ssuA ABC-type transport system,alkanesulfonates-family extracellular solute-binding protein in Clostridioides difficile [Q18C04]

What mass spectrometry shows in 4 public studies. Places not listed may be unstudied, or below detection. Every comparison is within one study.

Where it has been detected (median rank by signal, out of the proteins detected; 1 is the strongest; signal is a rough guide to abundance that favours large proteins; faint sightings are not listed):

cultured cells [#560 of 1700 (2 studies, 350 to 780)]
spores [#470 of 1100 (1 study)]
cultured cells (Clostridioides difficile with Agathobacter rectalis) [#630 of 1700 (1 study)]

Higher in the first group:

spores vs vegetative cells — spores of Clostridioides difficile 630 vs vegetative cells of Clostridioides difficile 630 grown in culture — 5.3-fold (n=3)

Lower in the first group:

co-culture with Agathobacter rectalis vs mono-culture — Clostridioides difficile 630 grown anaerobically in mGAM medium — 2.3-fold (n=4)